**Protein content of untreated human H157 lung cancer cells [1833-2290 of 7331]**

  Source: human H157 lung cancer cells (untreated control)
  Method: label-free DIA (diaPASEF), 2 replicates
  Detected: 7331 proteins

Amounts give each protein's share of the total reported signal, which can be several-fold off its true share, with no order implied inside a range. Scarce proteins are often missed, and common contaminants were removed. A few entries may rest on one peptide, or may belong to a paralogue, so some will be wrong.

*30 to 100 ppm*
Aladin (AAAS) [Q9NRG9]; Alpha- and gamma-adaptin-binding protein p34 (AAGAB) [Q6PD74]; Alanyl-tRNA editing protein Aarsd1 (AARSD1) [Q9BTE6]; ATP-binding cassette sub-family D member 3 (ABCD3) [P28288]; Lysophosphatidylserine lipase ABHD12 (ABHD12) [Q8N2K0]; Abl interactor 1 (ABI1) [Q8IZP0]; Acyl-CoA dehydrogenase family member 11 (ACAD11) [Q709F0]; Short/branched chain specific acyl-CoA dehydrogenase, mitochondrial (ACADSB) [P45954]; Golgi resident protein GCP60 (ACBD3) [Q9H3P7]; Acyl-CoA-binding domain-containing protein 5 (ACBD5) [Q5T8D3]; Long-chain-fatty-acid--CoA ligase 1 (ACSL1) [P33121]; Adenosine deaminase (ADA) [P00813]; ATPase family gene 2 protein homolog A (AFG2A) [Q8NB90].
Protein ELYS (AHCTF1) [Q8WYP5]; Dol-P-Man:Man(5)GlcNAc(2)-PP-Dol alpha-1,3-mannosyltransferase (ALG3) [Q92685]; Rabankyrin-5 (ANKFY1) [Q9P2R3]; Ankyrin repeat and KH domain-containing protein 1 (ANKHD1) [Q8IWZ3]; Aminopeptidase N (ANPEP) [P15144]; AP-2 complex subunit alpha-2 (AP2A2) [O94973]; AP-3 complex subunit mu-1 (AP3M1) [Q9Y2T2]; AP-3 complex subunit sigma-1 (AP3S1) [Q92572]; Amyloid-beta precursor protein (APP) [P05067]; Arf-GAP with Rho-GAP domain, ANK repeat and PH domain-containing protein 1 (ARAP1) [Q96P48]; ADP-ribosylation factor 5 (ARF5) [P84085]; Arfaptin-2 (ARFIP2) [P53365]; Armadillo repeat-containing protein 1 (ARMC1) [Q9NVT9].
Armadillo-like helical domain-containing protein 3 (ARMH3) [Q5T2E6]; Arpin (ARPIN) [Q7Z6K5]; Sodium/potassium-transporting ATPase subunit beta-3 (ATP1B3) [P54709]; V-type proton ATPase 116 kDa subunit a 1 (ATP6V0A1) [Q93050]; V-type proton ATPase subunit E 1 (ATP6V1E1) [P36543]; V-type proton ATPase subunit F (ATP6V1F) [Q16864]; V-type proton ATPase subunit G 1 (ATP6V1G1) [O75348]; BPTF-associated chromatin complex component 1 (BACC1) [Q8IXM2]; BAG family molecular chaperone regulator 3 (BAG3) [O95817]; BRCA2 and CDKN1A-interacting protein (BCCIP) [Q9P287]; BRI3-binding protein (BRI3BP) [Q8WY22]; Transcription factor BTF3 (BTF3) [P20290]; UPF0696 protein C11orf68 (C11orf68) [Q9H3H3].
Uncharacterized protein C11orf98 (C11orf98) [E9PRG8]; Calcium-binding protein 39 (CAB39) [Q9Y376]; Cell adhesion molecule 1 (CADM1) [Q9BY67]; Histone-arginine methyltransferase CARM1 (CARM1) [Q86X55]; Probable cysteine--tRNA ligase, mitochondrial (CARS2) [Q9HA77]; Caspase-8 (CASP8) [Q14790]; Chromobox protein homolog 1 (CBX1) [P83916]; Chromobox protein homolog 3 (CBX3) [Q13185]; Coiled-coil domain-containing protein 124 (CCDC124) [Q96CT7]; Coiled-coil domain-containing protein 22 (CCDC22) [O60826]; Coiled-coil domain-containing protein 6 (CCDC6) [Q16204]; Copper chaperone for superoxide dismutase (CCS) [O14618]; CD2-associated protein (CD2AP) [Q9Y5K6].
Membrane cofactor protein (CD46) [P15529]; CD9 antigen (CD9) [P21926]; Cell division cycle 5-like protein (CDC5L) [Q99459]; Cadherin-2 (CDH2) [P19022]; Cyclin-dependent kinase 11B (CDK11B) [P21127]; Cyclin-dependent kinase 5 (CDK5) [Q00535]; Cyclin-dependent kinase 9 (CDK9) [P50750]; Cell surface hyaluronidase CEMIP2 (CEMIP2) [Q9UHN6]; Choline/ethanolaminephosphotransferase 1 (CEPT1) [Q9Y6K0]; Chromodomain-helicase-DNA-binding protein 4 (CHD4) [Q14839]; Protein cholesin (CHLSN) [Q9BRJ6]; Charged multivesicular body protein 4a (CHMP4A) [Q9BY43]; Chromatin accessibility complex protein 1 (CHRAC1) [Q9NRG0].
Cold-inducible RNA-binding protein (CIRBP) [Q14011]; Mitochondrial disaggregase (CLPB) [Q9H078]; ATP-dependent Clp protease proteolytic subunit, mitochondrial (CLPP) [Q16740]; Clathrin light chain B (CLTB) [P09497]; Clathrin heavy chain 2 (CLTCL1) [P53675]; CCR4-NOT transcription complex subunit 1 (CNOT1) [A5YKK6]; Protein canopy homolog 3 (CNPY3) [Q9BT09]; COMM domain-containing protein 10 (COMMD10) [Q9Y6G5]; Coatomer subunit gamma-2 (COPG2) [Q9UBF2]; COP9 signalosome complex subunit 3 (COPS3) [Q9UNS2]; COP9 signalosome complex subunit 6 (COPS6) [Q7L5N1]; COP9 signalosome complex subunit 8 (COPS8) [Q99627]; Ubiquinone biosynthesis protein COQ9, mitochondrial (COQ9) [O75208].
Copine-1 (CPNE1) [Q99829]; Cleavage and polyadenylation specificity factor subunit 3 (CPSF3) [Q9UKF6]; Crooked neck-like protein 1 (CRNKL1) [Q9BZJ0]; Casein kinase I isoform alpha (CSNK1A1) [P48729]; Cleavage stimulation factor subunit 1 (CSTF1) [Q05048]; Cullin-1 (CUL1) [Q13616]; Cullin-3 (CUL3) [Q13618]; NADH-cytochrome b5 reductase 1 (CYB5R1) [Q9UHQ9]; Cytochrome c (CYCS) [P99999]; Cytoplasmic FMR1-interacting protein 1 (CYFIP1) [Q7L576]; DAZ-associated protein 1 (DAZAP1) [Q96EP5]; Probable ATP-dependent RNA helicase DDX56 (DDX56) [Q9NY93]; DNA fragmentation factor subunit alpha (DFFA) [O00273].
ATP-dependent DNA/RNA helicase DHX36 (DHX36) [Q9H2U1]; Dimethyladenosine transferase (DIMT1) [Q9UNQ2]; Exosome complex exonuclease RRP44 (DIS3) [Q9Y2L1]; Dynein axonemal assembly factor 5 (DNAAF5) [Q86Y56]; DnaJ homolog subfamily C member 11 (DNAJC11) [Q9NVH1]; DnaJ homolog subfamily C member 3 (DNAJC3) [Q13217]; Dynamin-2 (DNM2) [P50570]; Dynamin-3 (DNM3) [Q9UQ16]; Aspartyl aminopeptidase (DNPEP) [Q9ULA0]; 5-hydroxymethyl-dUMP N-hydrolase (DNPH1) [O43598]; UDP-N-acetylglucosamine--dolichyl-phosphate N-acetylglucosaminephosphotransferase (DPAGT1) [Q9H3H5]; Protein C-mannosyl-transferase DPY19L1 (DPY19L1) [Q2PZI1]; Protein Dr1 (DR1) [Q01658].
Dual specificity protein phosphatase 23 (DUSP23) [Q9BVJ7]; Dynein light chain 1, cytoplasmic (DYNLL1) [P63167]; Ethylmalonyl-CoA decarboxylase (ECHDC1) [Q9NTX5]; Proteasome adapter and scaffold protein ECM29 (ECPAS) [Q5VYK3]; Enhancer of mRNA-decapping protein 4 (EDC4) [Q6P2E9]; Translation initiation factor eIF2B subunit alpha (EIF2B1) [Q14232]; Eukaryotic initiation factor 4A-II (EIF4A2) [Q14240]; ER membrane protein complex subunit 10 (EMC10) [Q5UCC4]; ER membrane protein complex subunit 6 (EMC6) [Q9BV81]; Endoplasmic reticulum membrane protein complex subunit 7 (EMC7) [Q9NPA0]; ER membrane protein complex subunit 8 (EMC8) [O43402]; Epithelial membrane protein 3 (EMP3) [P54852]; Endoplasmic reticulum-Golgi intermediate compartment protein 3 (ERGIC3) [Q9Y282].
ERI1 exoribonuclease 3 (ERI3) [O43414]; Exosome complex component 10 (EXOSC10) [Q01780]; Exosome complex component RRP46 (EXOSC5) [Q9NQT4]; Exosome complex component MTR3 (EXOSC6) [Q5RKV6]; Junctional adhesion molecule A (F11R) [Q9Y624]; Acyl-CoA 6-desaturase (FADS2) [O95864]; Fumarylacetoacetase (FAH) [P16930]; Oxaloacetate tautomerase FAHD2A, mitochondrial (FAHD2A) [Q96GK7]; Protein FAM98A (FAM98A) [Q8NCA5]; Protein FAM98B (FAM98B) [Q52LJ0]; F-box only protein 22 (FBXO22) [Q8NEZ5]; Fermitin family homolog 2 (FERMT2) [Q96AC1]; Pre-mRNA 3'-end-processing factor FIP1 (FIP1L1) [Q6UN15].
Mitochondrial fission 1 protein (FIS1) [Q9Y3D6]; Acyl-coenzyme A diphosphatase FITM2 (FITM2) [Q8N6M3]; Peptidyl-prolyl cis-trans isomerase FKBP8 (FKBP8) [Q14318]; Fragile X messenger ribonucleoprotein 1 (FMR1) [Q06787]; Protein farnesyltransferase/geranylgeranyltransferase type-1 subunit alpha (FNTA) [P49354]; RNA-binding protein FXR2 (FXR2) [P51116]; Ras GTPase-activating protein-binding protein 2 (G3BP2) [Q9UN86]; Lysosomal alpha-glucosidase (GAA) [P10253]; Large ribosomal subunit protein mL64 (GADD45GIP1) [Q8TAE8]; Polypeptide N-acetylgalactosaminyltransferase 2 (GALNT2) [Q10471]; N-acetylgalactosaminyltransferase 7 (GALNT7) [Q86SF2]; Golgi-specific brefeldin A-resistance guanine nucleotide exchange factor 1 (GBF1) [Q92538]; Gem-associated protein 5 (GEMIN5) [Q8TEQ6].
GDP-L-fucose synthase (GFUS) [Q13630]; Gamma-glutamyl hydrolase (GGH) [Q92820]; Golgi apparatus protein 1 (GLG1) [Q92896]; Glia maturation factor beta (GMFB) [P60983]; Mannose-1-phosphate guanylyltransferase catalytic subunit beta (GMPPB) [Q9Y5P6]; Guanine nucleotide-binding protein subunit alpha-13 (GNA13) [Q14344]; Guanine nucleotide-binding protein G(i) subunit alpha-1 (GNAI1) [P63096]; Protein GOLM2 (GOLM2) [Q6P4E1]; Transmembrane glycoprotein NMB (GPNMB) [Q14956]; Glutamate-rich WD repeat-containing protein 1 (GRWD1) [Q9BQ67]; Gasdermin-E (GSDME) [O60443]; Glycogen synthase kinase-3 alpha (GSK3A) [P49840]; General transcription factor IIF subunit 2 (GTF2F2) [P13984].
General transcription factor 3C polypeptide 3 (GTF3C3) [Q9Y5Q9]; Very-long-chain (3R)-3-hydroxyacyl-CoA dehydratase 2 (HACD2) [Q6Y1H2]; Haloacid dehalogenase-like hydrolase domain-containing protein 3 (HDHD3) [Q9BSH5]; Hepatocyte growth factor-regulated tyrosine kinase substrate (HGS) [O14964]; 3-hydroxyisobutyryl-CoA hydrolase, mitochondrial (HIBCH) [Q6NVY1]; Heme oxygenase 2 (HMOX2) [P30519]; 3-keto-steroid reductase/17-beta-hydroxysteroid dehydrogenase 7 (HSD17B7) [P56937]; Heat shock 70 kDa protein 14 (HSPA14) [Q0VDF9]; Heat shock 70 kDa protein 4L (HSPA4L) [O95757]; 17S U2 SnRNP complex component HTATSF1 (HTATSF1) [O43719]; Huntingtin-interacting protein K (HYPK) [Q9NX55]; Isocitrate dehydrogenase [NADP], mitochondrial (IDH2) [P48735]; Isocitrate dehydrogenase [NAD] subunit gamma, mitochondrial (IDH3G) [P51553].
Immunoglobulin-binding protein 1 (IGBP1) [P78318]; Scaffold protein ILK (ILK) [Q13418]; U3 small nucleolar ribonucleoprotein protein IMP4 (IMP4) [Q96G21]; Inositol monophosphatase 2 (IMPA2) [O14732]; Inverted formin-2 (INF2) [Q27J81]; Protein IWS1 homolog (IWS1) [Q96ST2]; ER lumen protein-retaining receptor 1 (KDELR1) [P24390]; 3-ketodihydrosphingosine reductase (KDSR) [Q06136]; Kinesin-like protein KIF9 (KIF9) [Q9HAQ2]; Kinesin light chain 1 (KLC1) [Q07866]; Importin subunit alpha-7 (KPNA6) [O60684]; Laminin subunit beta-1 (LAMB1) [P07942]; Glutathione S-transferase LANCL1 (LANCL1) [O43813].
Ribosomal biogenesis protein LAS1L (LAS1L) [Q9Y4W2]; Lysocardiolipin acyltransferase 1 (LCLAT1) [Q6UWP7]; DNA ligase 3 (LIG3) [P49916]; LIM and senescent cell antigen-like-containing domain protein 1 (LIMS1) [P48059]; Protein lin-7 homolog C (LIN7C) [Q9NUP9]; Leucyl-cystinyl aminopeptidase (LNPEP) [Q9UIQ6]; Lipoma-preferred partner (LPP) [Q93052]; Leucine-rich repeat flightless-interacting protein 1 (LRRFIP1) [Q32MZ4]; U6 snRNA-associated Sm-like protein LSm2 (LSM2) [Q9Y333]; U6 snRNA-associated Sm-like protein LSm4 (LSM4) [Q9Y4Z0]; U6 snRNA-associated Sm-like protein LSm7 (LSM7) [Q9UK45]; Lysophospholipase-like protein 1 (LYPLAL1) [Q5VWZ2]; Protein LZIC (LZIC) [Q8WZA0].
Alpha-mannosidase 2 (MAN2A1) [Q16706]; Dual specificity mitogen-activated protein kinase kinase 2 (MAP2K2) [P36507]; Mitogen-activated protein kinase 3 (MAPK3) [P27361]; Mitochondrial antiviral-signaling protein (MAVS) [Q7Z434]; Muscleblind-like protein 1 (MBNL1) [Q9NR56]; Protein MEMO1 (MEMO1) [Q9Y316]; Molybdate-anion transporter (MFSD5) [Q6N075]; Alpha-1,6-mannosyl-glycoprotein 2-beta-N-acetylglucosaminyltransferase (MGAT2) [Q10469]; Melanophilin (MLPH) [Q9BV36]; Motile sperm domain-containing protein 2 (MOSPD2) [Q8NHP6]; 3-mercaptopyruvate sulfurtransferase (MPST) [P25325]; Double-strand break repair protein MRE11 (MRE11) [P49959]; rRNA methyltransferase 1, mitochondrial (MRM1) [Q6IN84].
Large ribosomal subunit protein uL1m (MRPL1) [Q9BYD6]; Large ribosomal subunit protein uL10m (MRPL10) [Q7Z7H8]; Large ribosomal subunit protein uL11m (MRPL11) [Q9Y3B7]; Large ribosomal subunit protein uL22m (MRPL22) [Q9NWU5]; Large ribosomal subunit protein uL23m (MRPL23) [Q16540]; Large ribosomal subunit protein bL27m (MRPL27) [Q9P0M9]; Large ribosomal subunit protein uL3m (MRPL3) [P09001]; Large ribosomal subunit protein uL4m (MRPL4) [Q9BYD3]; Large ribosomal subunit protein mL40 (MRPL40) [Q9NQ50]; Large ribosomal subunit protein mL43 (MRPL43) [Q8N983]; Large ribosomal subunit protein mL54 (MRPL54) [Q6P161]; Small ribosomal subunit protein uS10m (MRPS10) [P82664]; Small ribosomal subunit protein uS15m (MRPS15) [P82914].
Small ribosomal subunit protein uS17m (MRPS17) [Q9Y2R5]; Small ribosomal subunit protein uS3m (MRPS24) [Q96EL2]; Small ribosomal subunit protein mS26 (MRPS26) [Q9BYN8]; Small ribosomal subunit protein mS31 (MRPS31) [Q92665]; Small ribosomal subunit protein mS34 (MRPS34) [P82930]; Small ribosomal subunit protein mS35 (MRPS35) [P82673]; Small ribosomal subunit protein uS5m (MRPS5) [P82675]; Small ribosomal subunit protein bS6m (MRPS6) [P82932]; Small ribosomal subunit protein uS9m (MRPS9) [P82933]; ATP synthase F(0) complex subunit 8 (MT-ATP8) [P03928]; Cytochrome b (MT-CYB) [P00156]; Mitochondrial carrier homolog 1 (MTCH1) [Q9NZJ7]; Mitochondrial fission process protein 1 (MTFP1) [Q9UDX5].
Exosome RNA helicase MTR4 (MTREX) [P42285]; Myelin expression factor 2 (MYEF2) [Q9P2K5]; Myosin light chain 1/3, skeletal muscle isoform (MYL1) [P05976]; Unconventional myosin-Ie (MYO1E) [Q12965]; N-alpha-acetyltransferase 25, NatB auxiliary subunit (NAA25) [Q14CX7]; Nuclear cap-binding protein subunit 2 (NCBP2) [P52298]; Nuclear receptor coactivator 4 (NCOA4) [Q13772]; Nicastrin (NCSTN) [Q92542]; NADH dehydrogenase [ubiquinone] 1 alpha subcomplex subunit 9, mitochondrial (NDUFA9) [Q16795]; NADH dehydrogenase [ubiquinone] 1 beta subcomplex subunit 5, mitochondrial (NDUFB5) [O43674]; NADH dehydrogenase [ubiquinone] 1 subunit C2 (NDUFC2) [O95298]; NADH dehydrogenase [ubiquinone] iron-sulfur protein 4, mitochondrial (NDUFS4) [O43181]; NADH dehydrogenase [ubiquinone] iron-sulfur protein 6, mitochondrial (NDUFS6) [O75380].
E3 ubiquitin-protein ligase NEDD4 (NEDD4) [P46934]; E3 ubiquitin-protein ligase NEDD4-like (NEDD4L) [Q96PU5]; Ribosome quality control complex subunit NEMF (NEMF) [O60524]; Notchless protein homolog 1 (NLE1) [Q9NVX2]; Nucleoside diphosphate kinase 3 (NME3) [Q13232]; RNA-binding protein NOB1 (NOB1) [Q9ULX3]; Nucleolar complex protein 3 homolog (NOC3L) [Q8WTT2]; Nucleolar complex protein 4 homolog (NOC4L) [Q9BVI4]; Nucleolar protein 11 (NOL11) [Q9H8H0]; Nucleolar protein 3 (NOL3) [O60936]; Polynucleotide 5'-hydroxyl-kinase NOL9 (NOL9) [Q5SY16]; Probable aminopeptidase NPEPL1 (NPEPL1) [Q8NDH3]; Ribosyldihydronicotinamide dehydrogenase [quinone] (NQO2) [P16083].
GTPase NRas (NRAS) [P01111]; Nardilysin (NRDC) [O43847]; Ribosome biogenesis protein NSA2 homolog (NSA2) [O95478]; Cytosolic Fe-S cluster assembly factor NUBP2 (NUBP2) [Q9Y5Y2]; Nuclear ubiquitous casein and cyclin-dependent kinase substrate 1 (NUCKS1) [Q9H1E3]; NudC domain-containing protein 2 (NUDCD2) [Q8WVJ2]; Acyl-coenzyme A diphosphatase NUDT19 (NUDT19) [A8MXV4]; Nuclear mitotic apparatus protein 1 (NUMA1) [Q14980]; Protein numb homolog (NUMB) [P49757]; Nuclear pore complex protein Nup160 (NUP160) [Q12769]; Nucleoporin Nup37 (NUP37) [Q8NFH4]; Nuclear pore complex protein Nup85 (NUP85) [Q9BW27]; Occludin (OCLN) [Q16625].
ORM1-like protein 2 (ORMDL2) [Q53FV1]; Oxysterol-binding protein 1 (OSBP) [P22059]; tRNA N6-adenosine threonylcarbamoyltransferase (OSGEP) [Q9NPF4]; Oligosaccharyltransferase complex subunit OSTC (OSTC) [Q9NRP0]; Osteoclast-stimulating factor 1 (OSTF1) [Q92882]; Serine/threonine-protein kinase OSR1 (OXSR1) [O95747]; p21-activated protein kinase-interacting protein 1 (PAK1IP1) [Q9NWT1]; Palladin (PALLD) [Q8WX93]; Protein PALS2 (PALS2) [Q9NZW5]; Poly(A)-specific ribonuclease PARN (PARN) [O95453]; PRKC apoptosis WT1 regulator protein (PAWR) [Q96IZ0]; Protein polybromo-1 (PBRM1) [Q86U86]; Pre-B-cell leukemia transcription factor-interacting protein 1 (PBXIP1) [Q96AQ6].
Pericentriolar material 1 protein (PCM1) [Q15154]; Programmed cell death protein 2-like (PDCD2L) [Q9BRP1]; 2',5'-phosphodiesterase 12 (PDE12) [Q6L8Q7]; Pyridoxal-dependent decarboxylase domain-containing protein 1 (PDXDC1) [Q6P996]; Peflin (PEF1) [Q9UBV8]; Peroxisomal membrane protein 11B (PEX11B) [O96011]; Glucose 1,6-bisphosphate synthase (PGM2L1) [Q6PCE3]; Glycerol-3-phosphate phosphatase (PGP) [A6NDG6]; Cytosolic phospholipase A2 (PLA2G4A) [P47712]; Phospholipid phosphatase 3 (PLPP3) [O14495]; RNA-binding protein PNO1 (PNO1) [Q9NRX1]; DNA-directed RNA polymerase I subunit RPA34 (POLR1G) [O15446]; Protein phosphatase 1A (PPM1A) [P35813].
Serine/threonine-protein phosphatase 2A catalytic subunit alpha isoform (PPP2CA) [P67775]; Serine/threonine-protein phosphatase 2A regulatory subunit B'' subunit gamma (PPP2R3C) [Q969Q6]; Serine/threonine-protein phosphatase 2A 56 kDa regulatory subunit delta isoform (PPP2R5D) [Q14738]; Serine/threonine-protein phosphatase 4 catalytic subunit (PPP4C) [P60510]; Guanine nucleotide-exchange factor SEC12 (PREB) [Q9HCU5]; Prolyl endopeptidase (PREP) [P48147]; 5'-AMP-activated protein kinase catalytic subunit alpha-1 (PRKAA1) [Q13131]; 5'-AMP-activated protein kinase subunit gamma-1 (PRKAG1) [P54619]; Major prion protein (PRNP) [P04156]; U4/U6 small nuclear ribonucleoprotein Prp4 (PRPF4) [O43172]; Ribose-phosphate pyrophosphokinase 2 (PRPS2) [P11908]; Proteasome assembly chaperone 1 (PSMG1) [O95456]; Polypyrimidine tract-binding protein 3 (PTBP3) [O95758].
Phosphatidylserine synthase 2 (PTDSS2) [Q9BVG9]; Prostaglandin E synthase 2 (PTGES2) [Q9H7Z7]; Pumilio homolog 3 (PUM3) [Q15397]; Pseudouridylate synthase 1 homolog (PUS1) [Q9Y606]; Periodic tryptophan protein 2 homolog (PWP2) [Q15269]; Pyrroline-5-carboxylate reductase 1, mitochondrial (PYCR1) [P32322]; Pyrroline-5-carboxylate reductase 2 (PYCR2) [Q96C36]; Sulfhydryl oxidase 2 (QSOX2) [Q6ZRP7]; Ras-related protein Rab-3D (RAB3D) [O95716]; GEL complex subunit OPTI (RAB5IF) [Q9BUV8]; Ras-related protein Rab-8B (RAB8B) [Q92930]; DNA repair protein RAD50 (RAD50) [Q92878]; mRNA export factor RAE1 (RAE1) [P78406].
RNA-binding protein 12 (RBM12) [Q9NTZ6]; RNA-binding protein 15 (RBM15) [Q96T37]; Splicing factor 45 (RBM17) [Q96I25]; All-trans-retinol 13,14-reductase (RETSAT) [Q6NUM9]; Replication factor C subunit 5 (RFC5) [P40937]; Man(5)GlcNAc(2)-PP-dolichol translocation protein RFT1 (RFT1) [Q96AA3]; Mitochondrial Rho GTPase 2 (RHOT2) [Q8IXI1]; Telomere-associated protein RIF1 (RIF1) [Q5UIP0]; Regulator of microtubule dynamics protein 3 (RMDN3) [Q96TC7]; E3 ubiquitin ligase RNF121 (RNF121) [Q9H920]; mRNA cap guanine-N(7) methyltransferase (RNMT) [O43148]; Rho-associated protein kinase 2 (ROCK2) [O75116]; Ras-related GTP-binding protein A (RRAGA) [Q7L523].
Ribonucleoside-diphosphate reductase large subunit (RRM1) [P23921]; Ribonucleoside-diphosphate reductase subunit M2 B (RRM2B) [Q7LG56]; RRP15-like protein (RRP15) [Q9Y3B9]; Protein S100-A13 (S100A13) [Q99584]; Protein S100-A3 (S100A3) [P33764]; Serine--tRNA ligase, mitochondrial (SARS2) [Q9NP81]; SR-related and CTD-associated factor 4 (SCAF4) [O95104]; Secretory carrier-associated membrane protein 1 (SCAMP1) [O15126]; Saccharopine dehydrogenase-like oxidoreductase (SCCPDH) [Q8NBX0]; Sec1 family domain-containing protein 1 (SCFD1) [Q8WVM8]; Protein SCO1 homolog, mitochondrial (SCO1) [O75880]; Protein transport protein Sec16A (SEC16A) [O15027]; Splicing factor 3B subunit 5 (SF3B5) [Q9BWJ5].
Signal-induced proliferation-associated 1-like protein 3 (SIPA1L3) [O60292]; Solute carrier family 15 member 4 (SLC15A4) [Q8N697]; Neutral amino acid transporter A (SLC1A4) [P43007]; Electrogenic aspartate/glutamate antiporter SLC25A12, mitochondrial (SLC25A12) [O75746]; Mitochondrial glutamate carrier 1 (SLC25A22) [Q9H936]; Long-chain fatty acid transport protein 4 (SLC27A4) [Q6P1M0]; SLC35A4 upstream open reading frame protein (SLC35A4) [L0R6Q1]; Solute carrier family 35 member F6 (SLC35F6) [Q8N357]; Sodium-coupled neutral amino acid symporter 1 (SLC38A1) [Q9H2H9]; Anion exchange protein 2 (SLC4A2) [P04920]; STE20-like serine/threonine-protein kinase (SLK) [Q9H2G2]; SAFB-like transcription modulator (SLTM) [Q9NWH9]; Structural maintenance of chromosomes protein 1A (SMC1A) [Q14683].
Structural maintenance of chromosomes protein 4 (SMC4) [Q9NTJ3]; Small integral membrane protein 12 (SMIM12) [Q96EX1]; WD40 repeat-containing protein SMU1 (SMU1) [Q2TAY7]; U2 small nuclear ribonucleoprotein B'' (SNRPB2) [P08579]; Beta-2-syntrophin (SNTB2) [Q13425]; Sorting nexin-17 (SNX17) [Q15036]; Sorting nexin-6 (SNX6) [Q9UNH7]; Protein SON (SON) [P18583]; C-Jun-amino-terminal kinase-interacting protein 4 (SPAG9) [O60271]; Maspardin (SPG21) [Q9NZD8]; Serine palmitoyltransferase 1 (SPTLC1) [O15269]; RNA polymerase II subunit A C-terminal domain phosphatase SSU72 (SSU72) [Q9NP77]; Signal transducing adapter molecule 1 (STAM) [Q92783].
STARD3 N-terminal-like protein (STARD3NL) [O95772]; Metalloreductase STEAP3 (STEAP3) [Q658P3]; Receptor for retinol uptake STRA6 (STRA6) [Q9BX79]; Spermatid perinuclear RNA-binding protein (STRBP) [Q96SI9]; Syntaxin-8 (STX8) [Q9UNK0]; Syntaxin-binding protein 1 (STXBP1) [P61764]; Syntaxin-binding protein 3 (STXBP3) [O00186]; Protein SGT1 homolog (SUGT1) [Q9Y2Z0]; Sulfotransferase 1A1 (SULT1A1) [P50225]; Inactive C-alpha-formylglycine-generating enzyme 2 (SUMF2) [Q8NBJ7]; Surfeit locus protein 1 (SURF1) [Q15526]; Surfeit locus protein 4 (SURF4) [O15260]; TATA-binding protein-associated factor 2N (TAF15) [Q92804].
Tapasin (TAPBP) [O15533]; TAR DNA-binding protein 43 (TARDBP) [Q13148]; Threonine--tRNA ligase, mitochondrial (TARS2) [Q9BW92]; Deoxyribonuclease TATDN1 (TATDN1) [Q6P1N9]; Tubulin-specific chaperone D (TBCD) [Q9BTW9]; Transducin beta-like protein 2 (TBL2) [Q9Y4P3]; Transcription elongation regulator 1 (TCERG1) [O14776]; Thimet oligopeptidase (THOP1) [P52888]; tRNA (guanine(6)-N(2))-methyltransferase THUMP3 (THUMPD3) [Q9BV44]; Fructose-2,6-bisphosphatase TIGAR (TIGAR) [Q9NQ88]; Mitochondrial import inner membrane translocase subunit Tim8 B (TIMM8B) [Q9Y5J9]; Triokinase/FMN cyclase (TKFC) [Q3LXA3]; Transmembrane 9 superfamily member 1 (TM9SF1) [O15321].
Translation machinery-associated protein 7 (TMA7) [Q9Y2S6]; Protein lifeguard 3 (TMBIM1) [Q969X1]; Porimin (TMEM123) [Q8N131]; Transmembrane protein 160 (TMEM160) [Q9NX00]; Transmembrane protein 230 (TMEM230) [Q96A57]; Transmembrane protein 245 (TMEM245) [Q9H330]; Transmembrane protein 263 (TMEM263) [Q8WUH6]; Trimeric intracellular cation channel type B (TMEM38B) [Q9NVV0]; Tumor necrosis factor alpha-induced protein 2 (TNFAIP2) [Q03169]; 182 kDa tankyrase-1-binding protein (TNKS1BP1) [Q9C0C2]; Toll-interacting protein (TOLLIP) [Q9H0E2]; TOM1-like protein 1 (TOM1L1) [O75674]; Trophoblast glycoprotein (TPBG) [Q13641].
Trafficking protein particle complex subunit 5 (TRAPPC5) [Q8IUR0]; Telomerase RNA component interacting RNase (TRIR) [Q9BQ61]; tRNA (guanine(37)-N(1))-methyltransferase (TRMT5) [Q32P41]; Translin-associated protein X (TSNAX) [Q99598]; Pre-rRNA-processing protein TSR1 homolog (TSR1) [Q2NL82]; Tubulin--tyrosine ligase-like protein 12 (TTLL12) [Q14166]; Tubulin alpha chain-like 3 (TUBAL3) [A6NHL2]; Tubulin gamma-1 chain (TUBG1) [P23258]; Terminal uridylyltransferase 7 (TUT7) [Q5VYS8]; Twinfilin-2 (TWF2) [Q6IBS0]; Alpha-taxilin (TXLNA) [P40222]; U2 snRNP-associated SURP motif-containing protein (U2SURP) [O15042]; Ubiquitin-associated protein 2-like (UBAP2L) [Q14157].
Ubiquitin-conjugating enzyme E2 A (UBE2A) [P49459]; Ubiquitin-conjugating enzyme E2 D1 (UBE2D1) [P51668]; Ubiquitin-conjugating enzyme E2 H (UBE2H) [P62256]; E3 ubiquitin-protein ligase UBR4 (UBR4) [Q5T4S7]; Cytochrome b-c1 complex subunit 6, mitochondrial (UQCRH) [P07919]; Ubiquitin carboxyl-terminal hydrolase 24 (USP24) [Q9UPU5]; Ubiquitin carboxyl-terminal hydrolase 39 (USP39) [Q53GS9]; Ubiquitin carboxyl-terminal hydrolase 8 (USP8) [P40818]; Small subunit processome component 20 homolog (UTP20) [O75691]; U3 small nucleolar RNA-associated protein 4 homolog (UTP4) [Q969X6]; U3 small nucleolar RNA-associated protein 6 homolog (UTP6) [Q9NYH9]; Intermembrane lipid transfer protein VPS13C (VPS13C) [Q709C8]; Vacuolar protein-sorting-associated protein 25 (VPS25) [Q9BRG1].
Vacuolar protein sorting-associated protein 33A (VPS33A) [Q96AX1]; Actin-binding protein WASF2 (WASF2) [Q9Y6W5]; Putative WAS protein family homolog 3 (WASH3P) [C4AMC7]; WW domain-binding protein 11 (WBP11) [Q9Y2W2]; WD repeat-containing protein 3 (WDR3) [Q9UNX4]; WD repeat-containing protein 43 (WDR43) [Q15061]; WD repeat-containing protein 5 (WDR5) [P61964]; WD repeat-containing protein 82 (WDR82) [Q6UXN9]; Xaa-Pro aminopeptidase 1 (XPNPEP1) [Q9NQW7]; Exportin-7 (XPO7) [Q9UIA9]; Protein YIF1B (YIF1B) [Q5BJH7]; Protein YIPF4 (YIPF4) [Q9BSR8]; ATP-dependent zinc metalloprotease YME1L1 (YME1L1) [Q96TA2].
Zinc finger CCCH domain-containing protein 15 (ZC3H15) [Q8WU90]; Zinc finger RNA-binding protein (ZFR) [Q96KR1]; Zinc finger protein ZPR1 (ZPR1) [O75312].